**Homo sapiens LY6G6F, Lymphocyte antigen 6 complex locus protein G6f**

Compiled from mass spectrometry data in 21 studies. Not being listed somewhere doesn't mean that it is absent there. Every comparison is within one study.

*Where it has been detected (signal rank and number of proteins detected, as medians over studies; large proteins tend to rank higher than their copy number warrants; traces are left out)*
- platelets  rank 350 of 3100 (7 studies, 310 to 870)
- blood platelets  rank 390 of 1900 (3 studies, 290 to 510)
- thrombus  rank 600 of 1200 (1 study)
- peripheral blood mononuclear cells  rank 1400 of 6500 (2 studies, 940 to 1900)
- blood  rank 1400 of 3400 (1 study)
- occipital artery  rank 2300 of 4200 (1 study)
- heart left ventricle  rank 3400 of 5500 (1 study)

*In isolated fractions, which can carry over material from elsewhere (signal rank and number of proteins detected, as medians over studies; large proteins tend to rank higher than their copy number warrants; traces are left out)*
- blood plasma, extracellular vesicles  rank 440 of 2700 (2 studies, 240 to 650)
- platelets, secretome  rank 410 of 1900 (1 study)

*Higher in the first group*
- subarachnoid hemorrhage vs control [cerebrospinal fluid from human patients]: 2.7× (n=4)
- reconditioning with whole blood vs decellularized [tissue-engineered human veins]: 4.8× (n=15)

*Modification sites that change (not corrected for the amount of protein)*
- S270 phosphorylation (Q5SQ64): CRP-XL (10 µg/ml, 5 min) vs resting [washed blood platelets from healthy adult volunteers]: 1.4× higher (n=5)
- Y281 phosphorylation (Q5SQ64): CRP-XL (10 µg/ml, 5 min) vs resting [washed blood platelets from healthy adult volunteers]: 1.7× higher (n=5)